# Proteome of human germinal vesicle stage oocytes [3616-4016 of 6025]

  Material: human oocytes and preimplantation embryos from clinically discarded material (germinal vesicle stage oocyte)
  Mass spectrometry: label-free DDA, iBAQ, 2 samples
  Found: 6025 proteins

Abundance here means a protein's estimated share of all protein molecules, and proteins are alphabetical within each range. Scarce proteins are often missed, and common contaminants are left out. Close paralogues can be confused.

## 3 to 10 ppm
Adhesion G protein-coupled receptor A3 (ADGRA3); A-kinase anchor protein 17A (AKAP17A); Succinate-semialdehyde dehydrogenase, mitochondrial (ALDH5A1); Rho guanine nucleotide exchange factor 1 (ARHGEF1); 18S rRNA (guanine-N(7))-methyltransferase (BUD23); CD82 antigen (CD82); Chromodomain Y-like protein (CDYL); ATP-dependent clpX-like chaperone, mitochondrial (CLPX); CCR4-NOT transcription complex subunit 11 (CNOT11); RNA polymerase-associated protein CTR9 homolog (CTR9); Disks large homolog 3 (DLG3); Enhancer of mRNA-decapping protein 3 (EDC3); ER degradation-enhancing alpha-mannosidase-like protein 3 (EDEM3); Protein FAM234B (FAM234B); Glutamine--fructose-6-phosphate aminotransferase [isomerizing] 2 (GFPT2); GMP synthase [glutamine-hydrolyzing] (GMPS); G patch domain-containing protein 1 (GPATCH1); Protein Aster-A (GRAMD1A); Glycogen synthase kinase-3 beta (GSK3B); Heterogeneous nuclear ribonucleoprotein U-like protein 1 (HNRNPUL1); Integrator complex subunit 7 (INTS7); Iron-sulfur cluster assembly 1 homolog, mitochondrial (ISCA1); Kelch repeat and BTB domain-containing protein 2 (KBTBD2).
Protein lin-28 homolog A (LIN28A); Mis18-binding protein 1 (MIS18BP1); Methylthioribose-1-phosphate isomerase (MRI1); Large ribosomal subunit protein mL63 (MRPL57); Protein LYRIC (MTDH); Myotubularin (MTM1); Nucleoporin NUP35 (NUP35); Protocadherin-7 (PCDH7); 1-phosphatidylinositol 4,5-bisphosphate phosphodiesterase delta-1 (PLCD1); Phosphoserine aminotransferase (PSAT1); Proteasome subunit beta type-10 (PSMB10); E3 ubiquitin-protein ligase RNF149 (RNF149); Signal peptidase complex catalytic subunit SEC11C (SEC11C); Long-chain fatty acid transport protein 1 (SLC27A1); Protein SLX4IP (SLX4IP); Spindlin-1 (SPIN1); Histone-lysine N-methyltransferase SUV39H1 (SUV39H1); Terminal nucleotidyltransferase 5B (TENT5B); THO complex subunit 2 (THOC2); Fructose-2,6-bisphosphatase TIGAR (TIGAR); Tumor necrosis factor alpha-induced protein 2 (TNFAIP2); Hamartin (TSC1); Tumor suppressor candidate 2 (TUSC2).
Syndetin (VPS50); Zinc finger protein 292 (ZNF292); Zinc finger protein 576 (ZNF576); Zinc finger SWIM domain-containing protein 1 (ZSWIM1).

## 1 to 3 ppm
ATP-binding cassette sub-family C member 5 (ABCC5); ATP-binding cassette sub-family D member 1 (ABCD1); Abl interactor 1 (ABI1); Tyrosine-protein kinase ABL2 (ABL2); Prostatic acid phosphatase (ACP3); Malonate--CoA ligase ACSF3, mitochondrial (ACSF3); Acetyl-coenzyme A synthetase, cytoplasmic (ACSS2); Actin-related protein 3B (ACTR3B); tRNA-specific adenosine deaminase 2 (ADAT2); Acireductone dioxygenase (ADI1); Agrin (AGRN); Protein ELYS (AHCTF1); A-kinase anchor protein 7 isoform gamma (AKAP7); A-kinase anchor protein 9 (AKAP9); Ankyrin repeat and SAM domain-containing protein 1A (ANKS1A); DCC-interacting protein 13-beta (APPL2); Serine/threonine-protein kinase A-Raf (ARAF); Rho guanine nucleotide exchange factor 16 (ARHGEF16); Rho guanine nucleotide exchange factor 40 (ARHGEF40).
E3 ubiquitin-protein ligase ARIH2 (ARIH2); Phospholipid-transporting ATPase ID (ATP8B2); Probable phospholipid-transporting ATPase IIA (ATP9A); BRISC and BRCA1-A complex member 2 (BABAM2); BCL-6 corepressor (BCOR); BolA-like protein 1 (BOLA1); Ribosome biogenesis protein BRX1 homolog (BRIX1); Bromodomain and PHD finger-containing protein 3 (BRPF3); TATA-binding protein-associated factor 172 (BTAF1); BTB/POZ domain-containing protein 3 (BTBD3); Ester hydrolase C11orf54 (C11orf54); Uncharacterized protein C11orf98 (C11orf98); Glycoprotein-N-acetylgalactosamine 3-beta-galactosyltransferase 1 (C1GALT1); C1GALT1-specific chaperone 1 (C1GALT1C1); Complement C1r subcomponent-like protein (C1RL); Carbonic anhydrase 2 (CA2); Cell adhesion molecule 1 (CADM1); Caspase recruitment domain-containing protein 19 (CARD19); F-actin-uncapping protein LRRC16A (CARMIL1).
Caspase-9 (CASP9); Coiled-coil domain-containing protein 90B, mitochondrial (CCDC90B); Cyclin-dependent kinase 18 (CDK18); Centromere protein M (CENPM); Centrosomal protein 43 (CEP43); Centrosomal protein of 97 kDa (CEP97); Cilia- and flagella-associated protein 36 (CFAP36); Cilia- and flagella-associated protein 410 (CFAP410); Chromodomain-helicase-DNA-binding protein 1-like (CHD1L); Chromodomain-helicase-DNA-binding protein 4 (CHD4); Chromodomain-helicase-DNA-binding protein 8 (CHD8); Protein cholesin (CHLSN); Charged multivesicular body protein 4a (CHMP4A); Chloride channel CLIC-like protein 1 (CLCC1); CCR4-NOT transcription complex subunit 10 (CNOT10); CCR4-NOT transcription complex subunit 3 (CNOT3); Consortin (CNST); Cytochrome c oxidase assembly factor 4 homolog, mitochondrial (COA4); Protein cordon-bleu (COBL).
Conserved oligomeric Golgi complex subunit 8 (COG8); E3 ubiquitin-protein ligase COP1 (COP1); Carboxypeptidase Q (CPQ); Palmitoyl thioesterase CPT1C (CPT1C); DNA-directed RNA polymerase III subunit RPC9 (CRCP); Crooked neck-like protein 1 (CRNKL1); Casein kinase I isoform alpha (CSNK1A1/CSNK1A1L); Disabled homolog 2-interacting protein (DAB2IP); Deoxycytidylate deaminase (DCTD); Dynactin subunit 5 (DCTN5); Deformed epidermal autoregulatory factor 1 homolog (DEAF1); 7-dehydrocholesterol reductase (DHCR7); Dehydrogenase/reductase SDR family member 7 (DHRS7); Distal membrane-arm assembly complex protein 2 (DMAC2); DNA replication ATP-dependent helicase/nuclease DNA2 (DNA2); DnaJ homolog subfamily C member 7 (DNAJC7); Dipeptidyl peptidase 2 (DPP7); Cytoplasmic dynein 2 heavy chain 1 (DYNC2H1); Enoyl-CoA hydratase domain-containing protein 3, mitochondrial (ECHDC3).
EF-hand domain-containing protein 1 (EFHC1); Eukaryotic initiation factor 4A-III (EIF4A3); Zinc phosphodiesterase ELAC protein 2 (ELAC2); Engulfment and cell motility protein 2 (ELMO2); Echinoderm microtubule-associated protein-like 1 (EML1); E1A-binding protein p400 (EP400); Epiplakin (EPPK1); Epidermal growth factor receptor substrate 15 (EPS15); N-acetyltransferase ESCO1 (ESCO1); Estrogen-related receptor gamma (ESRRG); Ethanolamine kinase 2 (ETNK2); Exocyst complex component 1 (EXOC1); Exosome complex component RRP40 (EXOSC3); Exostosin-2 (EXT2); Fumarylacetoacetase (FAH); Protein FAM234A (FAM234A); rRNA 2'-O-methyltransferase fibrillarin (FBL); F-box only protein 28 (FBXO28); Protein fem-1 homolog A (FEM1A).
Protein fem-1 homolog B (FEM1B); FYVE, RhoGEF and PH domain-containing protein 3 (FGD3); Fibroblast growth factor 2 (FGF2); Fibroblast growth factor receptor 4 (FGFR4); Ribitol-5-phosphate transferase FKTN (FKTN); Vascular endothelial growth factor receptor 1 (FLT1); Fragile X messenger ribonucleoprotein 1 (FMR1); Alpha-ketoglutarate-dependent dioxygenase FTO (FTO); Granule associated Rac and RHOG effector protein 1 (GARRE1); GRIP and coiled-coil domain-containing protein 2 (GCC2); Gem-associated protein 4 (GEMIN4); ADP-ribosylation factor-binding protein GGA3 (GGA3); Growth hormone-inducible transmembrane protein (GHITM); Glutamine synthetase (GLUL); GMP reductase 2 (GMPR2); N-acetylglucosamine-1-phosphotransferase subunits alpha/beta (GNPTAB); Golgi phosphoprotein 3 (GOLPH3); Golgi SNAP receptor complex member 1 (GOSR1); GPN-loop GTPase 2 (GPN2).
Protein Aster-B (GRAMD1B); Glutathione S-transferase Mu 1 (GSTM1); GTP-binding protein 4 (GTPBP4); GDNF-inducible zinc finger protein 1 (GZF1); HAUS augmin-like complex subunit 2 (HAUS2); Histone deacetylase 1 (HDAC1); Histone deacetylase 8 (HDAC8); Protein HGH1 homolog (HGH1); Hypoxia-inducible factor 1-alpha inhibitor (HIF1AN); Hexokinase-1 (HK1); Putative heat shock protein HSP 90-alpha A4 (HSP90AA4P); Protein HTATIP2 (HTATIP2); Gamma-interferon-inducible lysosomal thiol reductase (IFI30); Intraflagellar transport protein 140 homolog (IFT140); Immunoglobulin superfamily member 1 (IGSF1); Interleukin enhancer-binding factor 3 (ILF3); Integrin-linked kinase-associated serine/threonine phosphatase 2C (ILKAP); Inositol polyphosphate-5-phosphatase A (INPP5A); Ras GTPase-activating-like protein IQGAP3 (IQGAP3).
E3 ubiquitin-protein ligase Itchy homolog (ITCH); Histone acetyltransferase KAT5 (KAT5); BTB/POZ domain-containing protein KCTD21 (KCTD21); BTB/POZ domain-containing protein KCTD9 (KCTD9); Lysine-specific demethylase 2B (KDM2B); Kelch-like ECH-associated protein 1 (KEAP1); Protein KHNYN (KHNYN); Kinesin-like protein KIF1B (KIF1B); Kinesin-like protein KIF3C (KIF3C); Kinesin heavy chain isoform 5C (KIF5C); Mast/stem cell growth factor receptor Kit (KIT); Kelch-like protein 18 (KLHL18); Kelch-like protein 42 (KLHL42); Lysosome-associated membrane glycoprotein 2 (LAMP2); LanC-like protein 2 (LANCL2); Serine/threonine-protein kinase LATS2 (LATS2); LIM domain transcription factor LMO4 (LMO4); Phosphatidate phosphatase LPIN3 (LPIN3); Leucine-rich repeat flightless-interacting protein 2 (LRRFIP2).
Putative RNA-binding protein Luc7-like 2 (LUC7L2); Core histone macro-H2A.1 (MACROH2A1); Melanoma-associated antigen D4 (MAGED4); Mannosyl-oligosaccharide 1,2-alpha-mannosidase IA (MAN1A1); Mediator of RNA polymerase II transcription subunit 25 (MED25); E3 ubiquitin-protein ligase MGRN1 (MGRN1); [F-actin]-monooxygenase MICAL1 (MICAL1); MIF4G domain-containing protein (MIF4GD); Protein MON2 homolog (MON2); Helicase MOV-10 (MOV10); MAGUK p55 subfamily member 7 (MPP7); rRNA methyltransferase 1, mitochondrial (MRM1); MRN complex-interacting protein (MRNIP); Large ribosomal subunit protein bL17m (MRPL17); Large ribosomal subunit protein mL62 (MRPL58); Small ribosomal subunit protein uS11m (MRPS11); Small ribosomal subunit protein mS35 (MRPS35); Small ribosomal subunit protein uS5m (MRPS5); Mitochondrial amidoxime reducing component 2 (MTARC2).
Microtubule cross-linking factor 1 (MTCL1); Structure-specific endonuclease subunit MUS81 (MUS81); E3 ubiquitin-protein ligase MYCBP2 (MYCBP2); Myeloid differentiation primary response protein MyD88 (MYD88); N-alpha-acetyltransferase 15, NatA auxiliary subunit (NAA15); Condensin complex subunit 2 (NCAPH); NADPH-dependent diflavin oxidoreductase 1 (NDOR1); Serine/threonine-protein kinase Nek1 (NEK1); NF-X1-type zinc finger protein NFXL1 (NFXL1); Nischarin (NISCH); Nucleolar protein 10 (NOL10); Nucleolar protein 8 (NOL8); Nucleolar and coiled-body phosphoprotein 1 (NOLC1); RNA cytosine C(5)-methyltransferase NSUN2 (NSUN2); Protein numb homolog (NUMB); Nuclear pore membrane glycoprotein 210 (NUP210); Protein BCAP (ODF2L); Origin recognition complex subunit 5 (ORC5); Oxysterol-binding protein-related protein 3 (OSBPL3).
tRNA N6-adenosine threonylcarbamoyltransferase, mitochondrial (OSGEPL1); OTU domain-containing protein 7B (OTUD7B); Prolyl 3-hydroxylase 2 (P3H2); Serine/threonine-protein kinase PAK 6 (PAK6); PRKC apoptosis WT1 regulator protein (PAWR); Protein-L-isoaspartate O-methyltransferase domain-containing protein 2 (PCMTD2); PEST proteolytic signal-containing nuclear protein (PCNP); Choline-phosphate cytidylyltransferase A (PCYT1A); Programmed cell death protein 4 (PDCD4); 2',5'-phosphodiesterase 12 (PDE12); PDZ and LIM domain protein 4 (PDLIM4); PEX5-related protein (PEX5L); Phosphorylated adapter RNA export protein (PHAX); PHD finger protein 21A (PHF21A); Phosphorylase b kinase regulatory subunit alpha, skeletal muscle isoform (PHKA1); Pleckstrin homology-like domain family B member 2 (PHLDB2); PRKCA-binding protein (PICK1); Phosphatidylinositol 4,5-bisphosphate 3-kinase catalytic subunit beta isoform (PIK3CB); Phosphatidylinositol 4-phosphate 5-kinase type-1 alpha (PIP5K1A).
Urokinase plasminogen activator surface receptor (PLAUR); Pleckstrin homology domain-containing family A member 7 (PLEKHA7); DNA polymerase delta catalytic subunit (POLD1); DNA-directed RNA polymerase I subunit RPA43 (POLR1F); DNA-directed RNA polymerase II subunit RPB4 (POLR2D); Liprin-beta-2 (PPFIBP2); Serine/threonine-protein phosphatase 2A regulatory subunit B'' subunit gamma (PPP2R3C); PR domain-containing protein 11 (PRDM11); DNA primase small subunit (PRIM1); U4/U6 small nuclear ribonucleoprotein Prp31 (PRPF31); Pre-mRNA-processing factor 40 homolog A (PRPF40A); Transcriptional activator protein Pur-alpha (PURA); Rab-like protein 2B (RABL2B/RABL2A); DNA repair protein RAD50 (RAD50); DNA repair and recombination protein RAD54-like (RAD54L); Ras-associating and dilute domain-containing protein (RADIL); RNA-binding protein 27 (RBM27); RNA-binding protein 38 (RBM38/RBM24); RNA-binding protein with multiple splicing (RBPMS).
Reticulophagy regulator 2 (RETREG2); Refilin-B (RFLNB); Man(5)GlcNAc(2)-PP-dolichol translocation protein RFT1 (RFT1); Rapamycin-insensitive companion of mTOR (RICTOR); Antiviral innate immune response receptor RIG-I (RIGI); RAD50-interacting protein 1 (RINT1); Zinc finger protein Rlf (RLF); RNA ligase 1 (RLIG1); Regulator of MON1-CCZ1 complex (RMC1); RNA-binding protein RO60 (RO60); Regulatory-associated protein of mTOR (RPTOR); Ribosomal L1 domain-containing protein 1 (RSL1D1); Replication termination factor 2 (RTF2); Rotatin (RTTN); SUMO-activating enzyme subunit 1 (SAE1); Histone deacetylase complex subunit SAP30 (SAP30); Myotubularin-related protein 13 (SBF2); Secretory carrier-associated membrane protein 3 (SCAMP3); Secernin-3 (SCRN3).
Protein SDA1 homolog (SDAD1); 45 kDa calcium-binding protein (SDF4); Succinate dehydrogenase assembly factor 3, mitochondrial (SDHAF3); Serpin B9 (SERPINB9); SEC14 domain and spectrin repeat-containing protein 1 (SESTD1); Histone-lysine N-methyltransferase SETDB1 (SETDB1); SH3 and PX domain-containing protein 2B (SH3PXD2B); SH2 domain-containing adapter protein B (SHB); E3 ubiquitin-protein ligase SHPRH (SHPRH); Spindle and kinetochore-associated protein 2 (SKA2); Superkiller complex protein 3 (SKIC3); S-phase kinase-associated protein 2 (SKP2); Solute carrier family 38 member 10 (SLC38A10); Stromal membrane-associated protein 2 (SMAP2); SWI/SNF-related matrix-associated actin-dependent regulator of chromatin subfamily A member 5 (SMARCA5); SWI/SNF complex subunit SMARCC1 (SMARCC1); Structural maintenance of chromosomes protein 4 (SMC4); Structural maintenance of chromosomes protein 6 (SMC6); Nonsense-mediated mRNA decay factor SMG8 (SMG8).
Histone-lysine N-methyltransferase SMYD3 (SMYD3); Clathrin coat assembly protein AP180 (SNAP91); U5 small nuclear ribonucleoprotein 200 kDa helicase (SNRNP200); Sorbin and SH3 domain-containing protein 2 (SORBS2); Sortilin (SORT1); Spindlin interactor and repressor of chromatin-binding protein (SPINDOC); Kunitz-type protease inhibitor 1 (SPINT1); SLIT-ROBO Rho GTPase-activating protein 3 (SRGAP3); Cohesin subunit SA-2 (STAG2); AMSH-like protease (STAMBPL1); Stonin-1 (STON1); Striatin-interacting protein 1 (STRIP1); Striatin-4 (STRN4); Nesprin-2 (SYNE2); Serine/threonine-protein kinase TAO2 (TAOK2); TBC1 domain family member 23 (TBC1D23); TBC1 domain family member 4 (TBC1D4); Transcription elongation regulator 1 (TCERG1); Terminal nucleotidyltransferase 4B (TENT4B).
Telomeric repeat-binding factor 2-interacting protein 1 (TERF2IP); Methylcytosine dioxygenase TET1 (TET1); Dimethyladenosine transferase 1, mitochondrial (TFB1M); Transforming growth factor-beta receptor-associated protein 1 (TGFBRAP1); THO complex subunit 1 (THOC1); Mitochondrial import inner membrane translocase subunit Tim29 (TIMM29); Tight junction protein 2 (TJP2); Serine/threonine-protein kinase tousled-like 2 (TLK2); Transmembrane protein 160 (TMEM160); Transmembrane protein 223 (TMEM223); Transmembrane protein 33 (TMEM33); Transmembrane protein 94 (TMEM94); Tumor necrosis factor alpha-induced protein 8-like protein 1 (TNFAIP8L1); Target of EGR1 protein 1 (TOE1); TP53-binding protein 1 (TP53BP1); Thiopurine S-methyltransferase (TPMT); Tumor protein p63-regulated gene 1-like protein (TPRG1L); Transformer-2 protein homolog alpha (TRA2A); E3 ubiquitin-protein ligase TRAF7 (TRAF7).
TRAF-type zinc finger domain-containing protein 1 (TRAFD1); E3 ubiquitin-protein ligase TRIM32 (TRIM32); Tripartite motif-containing protein 59 (TRIM59); tRNA (guanine(10)-N(2))-methyltransferase TRMT11 (TRMT11); tRNA (uracil-5-)-methyltransferase homolog B (TRMT2B); CCA tRNA nucleotidyltransferase 1, mitochondrial (TRNT1); Tetratricopeptide repeat protein 5 (TTC5); Twinkle mtDNA helicase (TWNK); Tyrosine-protein kinase receptor TYRO3 (TYRO3); S-adenosyl-L-methionine-dependent tRNA 4-demethylwyosine synthase TYW1 (TYW1/TYW1B); Ubiquitin-protein ligase E3C (UBE3C); Ubiquitin conjugation factor E4 B (UBE4B); RING finger protein 37 (UBOX5); E3 ubiquitin-protein ligase UBR5 (UBR5); UBX domain-containing protein 1 (UBXN1); Uracil-DNA glycosylase (UNG); Ubiquitin carboxyl-terminal hydrolase 33 (USP33); Vezatin (VEZT); Villin-1 (VIL1).
Intermembrane lipid transfer protein VPS13B (VPS13B); Vacuolar protein sorting-associated protein 4B (VPS4B); Vacuolar protein sorting-associated protein 51 homolog (VPS51); Vacuolar protein sorting-associated protein 54 (VPS54); Visinin-like protein 1 (VSNL1); Actin-binding protein WASF1 (WASF1); Putative WAS protein family homolog 3 (WASH3P/WASH2P/WASHC1/…); WW domain-binding protein 2 (WBP2); WD repeat and HMG-box DNA-binding protein 1 (WDHD1); WD repeat-containing protein 13 (WDR13); WD repeat-containing protein 91 (WDR91); Pre-mRNA-splicing factor SYF1 (XAB2); DNA repair protein XRCC2 (XRCC2); Protein YIPF3 (YIPF3); Synaptobrevin homolog YKT6 (YKT6); Zinc finger CCHC domain-containing protein 9 (ZCCHC9); Palmitoyltransferase ZDHHC20 (ZDHHC20); Zinc finger protein 131 (ZNF131); Zinc finger protein 277 (ZNF277).
Zinc finger protein 320 (ZNF320); Zinc finger protein 398 (ZNF398); Zinc finger protein 521 (ZNF521); Zinc finger protein 609 (ZNF609); Zinc finger protein 639 (ZNF639); E3 ubiquitin-protein ligase ZNRF1 (ZNRF1); Zinc finger and SCAN domain-containing protein 20 (ZSCAN20); Zinc finger and SCAN domain-containing protein 9 (ZSCAN9); Outer kinetochore KNL1 complex subunit ZWINT (ZWINT).